== MAGE-like protein 2 (MAGEL2) in Homo sapiens ==

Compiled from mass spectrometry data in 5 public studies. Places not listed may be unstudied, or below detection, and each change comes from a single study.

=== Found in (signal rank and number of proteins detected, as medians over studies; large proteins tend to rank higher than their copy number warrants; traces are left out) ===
* stem cell-derived islets  no. 2400 of 4700 (1 study)
* brain  no. 3300 of 6300 (1 study)

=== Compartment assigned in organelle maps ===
* ribosome  iNeurons

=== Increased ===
* 2% DMSO vs N2B27 medium without DMSO, in human naive pluripotent stem cells differentiated in 2D culture toward trophectoderm: 2.3x

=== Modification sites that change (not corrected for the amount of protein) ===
* S1018 phosphorylation (Q9UJ55): 10% serum (10 min) vs untreated, in human ML-1 cells: 1.5x higher (n=4)